l(2)09851 – Lethal (2) 09851, isoform A, Drosophila melanogaster

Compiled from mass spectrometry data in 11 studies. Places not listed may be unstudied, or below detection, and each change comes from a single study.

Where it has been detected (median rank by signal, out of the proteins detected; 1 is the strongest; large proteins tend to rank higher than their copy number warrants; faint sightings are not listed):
• S2R+ cells — no. 550 of 4200 (1 study)
• testis — no. 1700 of 5700 (1 study)
• embryo — no. 1100 of 1600 (1 study)
• larva — no. 2000 of 5100 (2 studies, 1300 to 2700)
• prepupa — no. 2600 of 6900 (1 study)
• whole body — no. 3200 of 5100 (2 studies, 1600 to 4900)

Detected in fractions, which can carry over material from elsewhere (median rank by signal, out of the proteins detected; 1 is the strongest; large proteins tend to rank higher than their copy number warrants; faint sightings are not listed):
• L2-4 cells, final pellet — no. 260 of 3300 (1 study)
• L2-4 cells, cytoplasm — no. 720 of 3300 (1 study)
• L2-4 cells, soluble nuclear extract — no. 1000 of 3800 (1 study)
• L2-4 cells, membranes — no. 1100 of 3900 (1 study)

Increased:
• P. entomophila infection (16 h) vs uninfected [dissected guts of adult male Drosophila melanogaster]: 1.9-fold (n=5)

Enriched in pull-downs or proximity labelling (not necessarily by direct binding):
• Flag-Blanks pull-down vs untagged parental cells [anti-FLAG pull-downs from Drosophila melanogaster S2 cells]: quantified only in Flag-Blanks (n=3)

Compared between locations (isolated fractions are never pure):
• jump muscle vs flight muscle [Drosophila melanogaster]: 1.9-fold lower (n=2)